NPG3 (Protegrin-3), Sus scrofa

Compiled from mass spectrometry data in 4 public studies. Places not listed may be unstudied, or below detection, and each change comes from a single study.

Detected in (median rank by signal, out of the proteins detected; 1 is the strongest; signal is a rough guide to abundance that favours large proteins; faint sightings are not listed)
longissimus dorsi muscle: rank 1800 of 5100 (1 study)
pancreas: rank 2500 of 6900 (1 study)
right atrium: rank 2800 of 5200 (1 study)

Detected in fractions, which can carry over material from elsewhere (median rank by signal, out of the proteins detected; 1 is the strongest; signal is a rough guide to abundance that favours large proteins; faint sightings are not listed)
blood plasma, depleted of abundant proteins: rank 250 of 1100 (1 study)